## TG 57:0

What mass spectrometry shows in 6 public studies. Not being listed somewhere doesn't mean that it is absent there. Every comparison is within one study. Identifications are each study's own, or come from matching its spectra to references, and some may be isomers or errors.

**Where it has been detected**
- blood plasma (Homo sapiens) | 1 study
- 22Rv1 cells (Homo sapiens) | 1 study
- Hep3B cells (Homo sapiens) | 1 study
- kidney (Mus musculus) | 1 study
- liver (Mus musculus) | 1 study
- inguinal adipose tissue (Mus musculus) | 1 study
- perigonadal adipose tissue (Mus musculus) | 1 study
- blood plasma (Rattus norvegicus) | 1 study

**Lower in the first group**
- oleic acid (24 h) vs basal medium, in wild-type PNPLA3 cells [human Hep3B cells expressing wild-type PNPLA3]: 2.4× (n=12)